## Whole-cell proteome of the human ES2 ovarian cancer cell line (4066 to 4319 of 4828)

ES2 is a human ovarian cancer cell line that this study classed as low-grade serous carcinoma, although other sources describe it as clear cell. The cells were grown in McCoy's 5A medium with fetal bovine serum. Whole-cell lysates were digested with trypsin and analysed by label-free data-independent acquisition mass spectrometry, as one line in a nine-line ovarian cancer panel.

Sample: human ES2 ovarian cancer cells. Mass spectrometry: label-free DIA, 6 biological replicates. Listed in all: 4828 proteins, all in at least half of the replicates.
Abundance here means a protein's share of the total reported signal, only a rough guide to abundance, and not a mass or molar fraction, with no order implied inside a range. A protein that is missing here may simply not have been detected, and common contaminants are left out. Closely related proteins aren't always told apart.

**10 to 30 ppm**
{"Symbol": "ACP2", "Description": "Lysosomal acid phosphatase"}
{"Symbol": "AIDA", "Description": "Axin interactor, dorsalization-associated protein"}
{"Symbol": "AJUBA", "Description": "LIM domain-containing protein ajuba"}
{"Symbol": "AKAP1", "Description": "A-kinase anchor protein 1, mitochondrial"}
{"Symbol": "ALDH1L2", "Description": "Mitochondrial 10-formyltetrahydrofolate dehydrogenase"}
{"Symbol": "ALDH4A1", "Description": "Delta-1-pyrroline-5-carboxylate dehydrogenase, mitochondrial"}
{"Symbol": "ANAPC10", "Description": "Anaphase-promoting complex subunit 10"}
{"Symbol": "APOBEC3C", "Description": "DNA dC->dU-editing enzyme APOBEC-3C"}
{"Symbol": "ARID1A", "Description": "AT-rich interactive domain-containing protein 1A"}
{"Symbol": "ARMCX3", "Description": "Armadillo repeat-containing X-linked protein 3"}
{"Symbol": "ASF1B", "Description": "Histone chaperone ASF1B"}
{"Symbol": "ATG9A", "Description": "Autophagy-related protein 9A"}
{"Symbol": "ATP2B4", "Description": "Plasma membrane calcium-transporting ATPase 4"}
{"Symbol": "ATP6V0A2", "Description": "V-type proton ATPase 116 kDa subunit a 2"}
{"Symbol": "BAG5", "Description": "BAG family molecular chaperone regulator 5"}
{"Symbol": "BCKDHB", "Description": "2-oxoisovalerate dehydrogenase subunit beta, mitochondrial"}
{"Symbol": "BCL7C", "Description": "B-cell CLL/lymphoma 7 protein family member C"}
{"Symbol": "BCR", "Description": "Breakpoint cluster region protein"}
{"Symbol": "BMP2K", "Description": "BMP-2-inducible protein kinase"}
{"Symbol": "BPHL", "Description": "Serine hydrolase BPHL"}
{"Symbol": "BRD2", "Description": "Bromodomain-containing protein 2"}
{"Symbol": "BRI3BP", "Description": "BRI3-binding protein"}
{"Symbol": "C4A/C4B", "Description": "Complement C4-A"}
{"Symbol": "CBLL1", "Description": "E3 ubiquitin-protein ligase Hakai"}
{"Symbol": "CCNB1", "Description": "G2/mitotic-specific cyclin-B1"}
{"Symbol": "CDC20", "Description": "Cell division cycle protein 20 homolog"}
{"Symbol": "CDC42EP3", "Description": "Cdc42 effector protein 3"}
{"Symbol": "CDCA5", "Description": "Sororin"}
{"Symbol": "CDK5RAP1", "Description": "Mitochondrial tRNA methylthiotransferase CDK5RAP1"}
{"Symbol": "CEBPB", "Description": "CCAAT/enhancer-binding protein beta"}
{"Symbol": "CEP131", "Description": "Centrosomal protein of 131 kDa"}
{"Symbol": "CEP41", "Description": "Centrosomal protein of 41 kDa"}
{"Symbol": "CHAF1A", "Description": "Chromatin assembly factor 1 subunit A"}
{"Symbol": "CHID1", "Description": "Chitinase domain-containing protein 1"}
{"Symbol": "CHTOP", "Description": "Chromatin target of PRMT1 protein"}
{"Symbol": "CLMN", "Description": "Calmin"}
{"Symbol": "CNOT3", "Description": "CCR4-NOT transcription complex subunit 3"}
{"Symbol": "COL6A1", "Description": "Collagen alpha-1(VI) chain"}
{"Symbol": "COX20", "Description": "Cytochrome c oxidase assembly protein COX20, mitochondrial"}
{"Symbol": "COX7A2L", "Description": "Cytochrome c oxidase subunit 7A2-like, mitochondrial"}
{"Symbol": "CPNE8", "Description": "Copine-8"}
{"Symbol": "CRAT", "Description": "Carnitine O-acetyltransferase"}
{"Symbol": "CUL7", "Description": "Cullin-7"}
{"Symbol": "CUX1", "Description": "Homeobox protein cut-like 1"}
{"Symbol": "CXorf38", "Description": "Uncharacterized protein CXorf38"}
{"Symbol": "DCP1A", "Description": "mRNA-decapping enzyme 1A"}
{"Symbol": "DECR2", "Description": "Peroxisomal 2,4-dienoyl-CoA reductase [(3E)-enoyl-CoA-producing]"}
{"Symbol": "DHRS7", "Description": "Dehydrogenase/reductase SDR family member 7"}
{"Symbol": "DNAH8", "Description": "Dynein axonemal heavy chain 8"}
{"Symbol": "DNAJC5", "Description": "DnaJ homolog subfamily C member 5"}
{"Symbol": "DOCK1", "Description": "Dedicator of cytokinesis protein 1"}
{"Symbol": "DPCD", "Description": "Protein DPCD"}
{"Symbol": "DUS1L", "Description": "tRNA-dihydrouridine(16/17) synthase [NAD(P)(+)]-like"}
{"Symbol": "ECH1", "Description": "Delta(3,5)-Delta(2,4)-dienoyl-CoA isomerase, mitochondrial"}
{"Symbol": "ECI1", "Description": "Enoyl-CoA delta isomerase 1, mitochondrial"}
{"Symbol": "EDC3", "Description": "Enhancer of mRNA-decapping protein 3"}
{"Symbol": "EFNB1", "Description": "Ephrin-B1"}
{"Symbol": "EFR3A", "Description": "Protein EFR3 homolog A"}
{"Symbol": "EHMT2", "Description": "Histone-lysine N-methyltransferase EHMT2"}
{"Symbol": "EIF4E2", "Description": "Eukaryotic translation initiation factor 4E type 2"}
{"Symbol": "ELMO2", "Description": "Engulfment and cell motility protein 2"}
{"Symbol": "ELP4", "Description": "Elongator complex protein 4"}
{"Symbol": "ENDOD1", "Description": "Endonuclease domain-containing 1 protein"}
{"Symbol": "ERBIN", "Description": "Erbin"}
{"Symbol": "ETNK1", "Description": "Ethanolamine kinase 1"}
{"Symbol": "EYA3", "Description": "Protein phosphatase EYA3"}
{"Symbol": "FBXO30", "Description": "F-box only protein 30"}
{"Symbol": "FECH", "Description": "Ferrochelatase, mitochondrial"}
{"Symbol": "FGF2", "Description": "Fibroblast growth factor 2"}
{"Symbol": "FKBP7", "Description": "Peptidyl-prolyl cis-trans isomerase FKBP7"}
{"Symbol": "FNDC3A", "Description": "Fibronectin type-III domain-containing protein 3A"}
{"Symbol": "FNDC3B", "Description": "Fibronectin type III domain-containing protein 3B"}
{"Symbol": "FUCA2", "Description": "Plasma alpha-L-fucosidase"}
{"Symbol": "FYTTD1", "Description": "UAP56-interacting factor"}
{"Symbol": "GALNT1", "Description": "Polypeptide N-acetylgalactosaminyltransferase 1"}
{"Symbol": "GBP5", "Description": "Guanylate-binding protein 5"}
{"Symbol": "GDAP1", "Description": "Ganglioside-induced differentiation-associated protein 1"}
{"Symbol": "GGA3", "Description": "ADP-ribosylation factor-binding protein GGA3"}
{"Symbol": "GNPAT", "Description": "Dihydroxyacetone phosphate acyltransferase"}
{"Symbol": "GPAT4", "Description": "Glycerol-3-phosphate acyltransferase 4"}
{"Symbol": "GPSM1", "Description": "G-protein-signaling modulator 1"}
{"Symbol": "GPT2", "Description": "Alanine aminotransferase 2"}
{"Symbol": "GTF2E1", "Description": "General transcription factor IIE subunit 1"}
{"Symbol": "HAUS2", "Description": "HAUS augmin-like complex subunit 2"}
{"Symbol": "HAUS4", "Description": "HAUS augmin-like complex subunit 4"}
{"Symbol": "HEATR5B", "Description": "HEAT repeat-containing protein 5B"}
{"Symbol": "HJURP", "Description": "Holliday junction recognition protein"}
{"Symbol": "HMGN1", "Description": "Non-histone chromosomal protein HMG-14"}
{"Symbol": "HS2ST1", "Description": "Heparan sulfate 2-O-sulfotransferase 1"}
{"Symbol": "HSPA2", "Description": "Heat shock-related 70 kDa protein 2"}
{"Symbol": "IFT27", "Description": "Intraflagellar transport protein 27 homolog"}
{"Symbol": "INTS10", "Description": "Integrator complex subunit 10"}
{"Symbol": "JAK1", "Description": "Tyrosine-protein kinase JAK1"}
{"Symbol": "KDM5C", "Description": "Lysine-specific demethylase 5C"}
{"Symbol": "KGD4", "Description": "Alpha-ketoglutarate dehydrogenase component 4"}
{"Symbol": "KIDINS220", "Description": "Kinase D-interacting substrate of 220 kDa"}
{"Symbol": "KLC4", "Description": "Kinesin light chain 4"}
{"Symbol": "LAMB3", "Description": "Laminin subunit beta-3"}
{"Symbol": "LAMTOR2", "Description": "Ragulator complex protein LAMTOR2"}
{"Symbol": "LARP7", "Description": "La-related protein 7"}
{"Symbol": "LMF2", "Description": "Lipase maturation factor 2"}
{"Symbol": "LONP2", "Description": "Lon protease homolog 2, peroxisomal"}
{"Symbol": "LSM1", "Description": "U6 snRNA-associated Sm-like protein LSm1"}
{"Symbol": "LUC7L", "Description": "Putative RNA-binding protein Luc7-like 1"}
{"Symbol": "LZIC", "Description": "Protein LZIC"}
{"Symbol": "MAGED1", "Description": "Melanoma-associated antigen D1"}
{"Symbol": "MALSU1", "Description": "Mitochondrial assembly of ribosomal large subunit protein 1"}
{"Symbol": "MAP3K7", "Description": "Mitogen-activated protein kinase kinase kinase 7"}
{"Symbol": "MECP2", "Description": "Methyl-CpG-binding protein 2"}
{"Symbol": "MED12", "Description": "Mediator of RNA polymerase II transcription subunit 12"}
{"Symbol": "MED15", "Description": "Mediator of RNA polymerase II transcription subunit 15"}
{"Symbol": "MET", "Description": "Hepatocyte growth factor receptor"}
{"Symbol": "METTL26", "Description": "Methyltransferase-like 26"}
{"Symbol": "MIEF1", "Description": "Mitochondrial ribosome and complex I assembly factor AltMIEF1"}
{"Symbol": "MIER1", "Description": "Mesoderm induction early response protein 1"}
{"Symbol": "MMTAG2", "Description": "Multiple myeloma tumor-associated protein 2"}
{"Symbol": "MORC3", "Description": "MORC family CW-type zinc finger protein 3"}
{"Symbol": "MPHOSPH10", "Description": "U3 small nucleolar ribonucleoprotein protein MPP10"}
{"Symbol": "MRPS31", "Description": "Small ribosomal subunit protein mS31"}
{"Symbol": "MT2A", "Description": "Metallothionein-2"}
{"Symbol": "MTHFS", "Description": "5-formyltetrahydrofolate cyclo-ligase"}
{"Symbol": "MYCBP2", "Description": "E3 ubiquitin-protein ligase MYCBP2"}
{"Symbol": "MYH11", "Description": "Myosin-11"}
{"Symbol": "NAV1", "Description": "Neuron navigator 1"}
{"Symbol": "NDUFA6", "Description": "NADH dehydrogenase [ubiquinone] 1 alpha subcomplex subunit 6"}
{"Symbol": "NDUFS6", "Description": "NADH dehydrogenase [ubiquinone] iron-sulfur protein 6, mitochondrial"}
{"Symbol": "NFXL1", "Description": "NF-X1-type zinc finger protein NFXL1"}
{"Symbol": "NIPSNAP3A", "Description": "Protein NipSnap homolog 3A"}
{"Symbol": "NPTN", "Description": "Neuroplastin"}
{"Symbol": "NSMCE3", "Description": "Non-structural maintenance of chromosomes element 3 homolog"}
{"Symbol": "NVL", "Description": "Nuclear valosin-containing protein-like"}
{"Symbol": "NXT2", "Description": "NTF2-related export protein 2"}
{"Symbol": "OCRL", "Description": "Inositol polyphosphate 5-phosphatase OCRL"}
{"Symbol": "ORC4", "Description": "Origin recognition complex subunit 4"}
{"Symbol": "ORMDL3", "Description": "ORM1-like protein 3"}
{"Symbol": "OTUD7B", "Description": "OTU domain-containing protein 7B"}
{"Symbol": "OXSM", "Description": "3-oxoacyl-[acyl-carrier-protein] synthase, mitochondrial"}
{"Symbol": "P3H3", "Description": "Prolyl 3-hydroxylase 3"}
{"Symbol": "PATL1", "Description": "Protein PAT1 homolog 1"}
{"Symbol": "PAXBP1", "Description": "PAX3- and PAX7-binding protein 1"}
{"Symbol": "PBXIP1", "Description": "Pre-B-cell leukemia transcription factor-interacting protein 1"}
{"Symbol": "PDCD2L", "Description": "Programmed cell death protein 2-like"}
{"Symbol": "PISD", "Description": "Phosphatidylserine decarboxylase proenzyme, mitochondrial"}
{"Symbol": "PLAUR", "Description": "Urokinase plasminogen activator surface receptor"}
{"Symbol": "PLEKHA2", "Description": "Pleckstrin homology domain-containing family A member 2"}
{"Symbol": "POM121C", "Description": "Nuclear envelope pore membrane protein POM 121C"}
{"Symbol": "POU2F1", "Description": "POU domain, class 2, transcription factor 1"}
{"Symbol": "PPHLN1", "Description": "Periphilin-1"}
{"Symbol": "PRCP", "Description": "Lysosomal Pro-X carboxypeptidase"}
{"Symbol": "PREX1", "Description": "Phosphatidylinositol 3,4,5-trisphosphate-dependent Rac exchanger 1 protein"}
{"Symbol": "PRSS23", "Description": "Serine protease 23"}
{"Symbol": "PTDSS2", "Description": "Phosphatidylserine synthase 2"}
{"Symbol": "PTGR2", "Description": "Prostaglandin reductase 2"}
{"Symbol": "PUM2", "Description": "Pumilio homolog 2"}
{"Symbol": "RALBP1", "Description": "RalA-binding protein 1"}
{"Symbol": "RBM42", "Description": "RNA-binding protein 42"}
{"Symbol": "RETSAT", "Description": "All-trans-retinol 13,14-reductase"}
{"Symbol": "RFTN1", "Description": "Raftlin"}
{"Symbol": "RFX5", "Description": "DNA-binding protein RFX5"}
{"Symbol": "RHBDD1", "Description": "Rhomboid-related protein 4"}
{"Symbol": "RICTOR", "Description": "Rapamycin-insensitive companion of mTOR"}
{"Symbol": "RNF149", "Description": "E3 ubiquitin-protein ligase RNF149"}
{"Symbol": "RNF2", "Description": "E3 ubiquitin-protein ligase RING2"}
{"Symbol": "RNF220", "Description": "E3 ubiquitin-protein ligase RNF220"}
{"Symbol": "RNF31", "Description": "E3 ubiquitin-protein ligase RNF31"}
{"Symbol": "RPAP1", "Description": "RNA polymerase II-associated protein 1"}
{"Symbol": "RPP40", "Description": "Ribonuclease P protein subunit p40"}
{"Symbol": "RSPRY1", "Description": "RING finger and SPRY domain-containing protein 1"}
{"Symbol": "RTF2", "Description": "Replication termination factor 2"}
{"Symbol": "SASH1", "Description": "SAM and SH3 domain-containing protein 1"}
{"Symbol": "SCLY", "Description": "Selenocysteine lyase"}
{"Symbol": "SETD1A", "Description": "Histone-lysine N-methyltransferase SETD1A"}
{"Symbol": "SETD7", "Description": "Histone-lysine N-methyltransferase SETD7"}
{"Symbol": "SFSWAP", "Description": "Splicing factor, suppressor of white-apricot homolog"}
{"Symbol": "SFXN2", "Description": "Sideroflexin-2"}
{"Symbol": "SHROOM3", "Description": "Protein Shroom3"}
{"Symbol": "SIPA1L3", "Description": "Signal-induced proliferation-associated 1-like protein 3"}
{"Symbol": "SLC33A1", "Description": "Acetyl-coenzyme A transporter 1"}
{"Symbol": "SLC38A2", "Description": "Sodium-coupled neutral amino acid symporter 2"}
{"Symbol": "SLU7", "Description": "Pre-mRNA-splicing factor SLU7"}
{"Symbol": "SMAD3", "Description": "Mothers against decapentaplegic homolog 3"}
{"Symbol": "SNX15", "Description": "Sorting nexin-15"}
{"Symbol": "SORBS3", "Description": "Vinexin"}
{"Symbol": "SORL1", "Description": "Sortilin-related receptor"}
{"Symbol": "SRR", "Description": "Serine racemase"}
{"Symbol": "SURF2", "Description": "Surfeit locus protein 2"}
{"Symbol": "SUZ12", "Description": "Polycomb protein SUZ12"}
{"Symbol": "SVIL", "Description": "Supervillin"}
{"Symbol": "SYNE2", "Description": "Nesprin-2"}
{"Symbol": "TAF5L", "Description": "TAF5-like RNA polymerase II p300/CBP-associated factor-associated factor 65 kDa subunit 5L"}
{"Symbol": "TARBP1", "Description": "tRNA (guanosine(18)-2'-O)-methyltransferase TARBP1"}
{"Symbol": "TARBP2", "Description": "RISC-loading complex subunit TARBP2"}
{"Symbol": "TBK1", "Description": "Serine/threonine-protein kinase TBK1"}
{"Symbol": "TBPL1", "Description": "TATA box-binding protein-like 1"}
{"Symbol": "TEX2", "Description": "Testis-expressed protein 2"}
{"Symbol": "TGFB1I1", "Description": "Transforming growth factor beta-1-induced transcript 1 protein"}
{"Symbol": "THYN1", "Description": "Thymocyte nuclear protein 1"}
{"Symbol": "TIMM17B", "Description": "Mitochondrial import inner membrane translocase subunit Tim17-B"}
{"Symbol": "TIMMDC1", "Description": "Complex I assembly factor TIMMDC1, mitochondrial"}
{"Symbol": "TMBIM1", "Description": "Protein lifeguard 3"}
{"Symbol": "TMEM223", "Description": "Transmembrane protein 223"}
{"Symbol": "TMEM237", "Description": "Transmembrane protein 237"}
{"Symbol": "TNIP1", "Description": "TNFAIP3-interacting protein 1"}
{"Symbol": "TRAF2", "Description": "TNF receptor-associated factor 2"}
{"Symbol": "TRIM26", "Description": "Tripartite motif-containing protein 26"}
{"Symbol": "TRIM55", "Description": "Tripartite motif-containing protein 55"}
{"Symbol": "TRIT1", "Description": "tRNA dimethylallyltransferase"}
{"Symbol": "TSC22D1", "Description": "TSC22 domain family protein 1"}
{"Symbol": "TTK", "Description": "Dual specificity protein kinase TTK"}
{"Symbol": "URI1", "Description": "Unconventional prefoldin RPB5 interactor 1"}
{"Symbol": "VAMP4", "Description": "Vesicle-associated membrane protein 4"}
{"Symbol": "VPS13A", "Description": "Intermembrane lipid transfer protein VPS13A"}
{"Symbol": "VPS37B", "Description": "Vacuolar protein sorting-associated protein 37B"}
{"Symbol": "VWA8", "Description": "von Willebrand factor A domain-containing protein 8"}
{"Symbol": "WARS2", "Description": "Tryptophan--tRNA ligase, mitochondrial"}
{"Symbol": "XPO6", "Description": "Exportin-6"}
{"Symbol": "YJU2", "Description": "Splicing factor YJU2"}
{"Symbol": "YPEL5", "Description": "Protein yippee-like 5"}
{"Symbol": "ZC3H8", "Description": "Zinc finger CCCH domain-containing protein 8"}
{"Symbol": "ZFP91", "Description": "E3 ubiquitin-protein ligase ZFP91"}
{"Symbol": "ZNF22", "Description": "Zinc finger protein 22"}
{"Symbol": "ZNRF2", "Description": "E3 ubiquitin-protein ligase ZNRF2"}

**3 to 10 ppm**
{"Gene": "ADAMTS1", "Description": "A disintegrin and metalloproteinase with thrombospondin motifs 1"}
{"Gene": "ARB2A", "Description": "Cotranscriptional regulator ARB2A"}
{"Gene": "BAD", "Description": "Bcl2-associated agonist of cell death"}
{"Gene": "BRD8", "Description": "Bromodomain-containing protein 8"}
{"Gene": "CCDC85C", "Description": "Coiled-coil domain-containing protein 85C"}
{"Gene": "CDC42BPA", "Description": "Serine/threonine-protein kinase MRCK alpha"}
{"Gene": "COMMD9", "Description": "COMM domain-containing protein 9"}
{"Gene": "CSPG4", "Description": "Chondroitin sulfate proteoglycan 4"}
{"Gene": "DVL3", "Description": "Segment polarity protein dishevelled homolog DVL-3"}
{"Gene": "EPN2", "Description": "Epsin-2"}
{"Gene": "FYCO1", "Description": "FYVE and coiled-coil domain-containing protein 1"}
{"Gene": "GSTM2", "Description": "Glutathione S-transferase Mu 2"}
{"Gene": "HERC2", "Description": "E3 ubiquitin-protein ligase HERC2"}
{"Gene": "HTRA2", "Description": "Serine protease HTRA2, mitochondrial"}
{"Gene": "ITSN1", "Description": "Intersectin-1"}
{"Gene": "MED29", "Description": "Mediator of RNA polymerase II transcription subunit 29"}
{"Gene": "MEX3D", "Description": "RNA-binding protein MEX3D"}
{"Gene": "OSBPL2", "Description": "Oxysterol-binding protein-related protein 2"}
{"Gene": "PHF14", "Description": "PHD finger protein 14"}
{"Gene": "PIEZO1", "Description": "Piezo-type mechanosensitive ion channel component 1"}
{"Gene": "POLR2I", "Description": "DNA-directed RNA polymerase II subunit RPB9"}
{"Gene": "PPIL2", "Description": "RING-type E3 ubiquitin-protein ligase PPIL2"}
{"Gene": "RAPGEF6", "Description": "Rap guanine nucleotide exchange factor 6"}
{"Gene": "SEC61G", "Description": "Protein transport protein Sec61 subunit gamma"}
{"Gene": "SGPP1", "Description": "Sphingosine-1-phosphate phosphatase 1"}
{"Gene": "SIRT5", "Description": "NAD-dependent protein deacylase sirtuin-5, mitochondrial"}
{"Gene": "SLC35E1", "Description": "Solute carrier family 35 member E1"}
{"Gene": "TMED3", "Description": "Transmembrane emp24 domain-containing protein 3"}
{"Gene": "TMLHE", "Description": "Trimethyllysine dioxygenase, mitochondrial"}
{"Gene": "TRIM11", "Description": "E3 ubiquitin-protein ligase TRIM11"}
{"Gene": "TSC22D2", "Description": "TSC22 domain family protein 2"}
{"Gene": "XRCC4", "Description": "DNA repair protein XRCC4"}